== E3 SUMO-protein ligase RanBP2 (RANBP2), Macaca mulatta ==

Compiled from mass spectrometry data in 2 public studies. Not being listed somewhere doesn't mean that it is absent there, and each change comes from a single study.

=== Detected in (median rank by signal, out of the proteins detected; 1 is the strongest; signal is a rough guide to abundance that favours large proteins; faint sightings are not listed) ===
• thymus | #1600 of 6800 (1 study)
• supramarginal gyrus | #1600 of 6200 (1 study)
• pituitary gland | #2100 of 7200 (1 study)
• seminal plasma | #1000 of 1600 (1 study)
• skin of back | #2000 of 5300 (1 study)
• fallopian tube | #2400 of 6400 (1 study)
• adrenal gland | #2600 of 7100 (1 study)
• spleen | #2500 of 6400 (1 study)
• femoral vein | #1900 of 3300 (1 study)
• stomach | #2900 of 6600 (1 study)
• liver | #2700 of 4900 (1 study)
• duodenum | #3100 of 5900 (1 study)
• thyroid gland | #3000 of 5000 (1 study)
• carotid artery | #3000 of 4500 (1 study)
• aortic arch | #3200 of 4800 (1 study)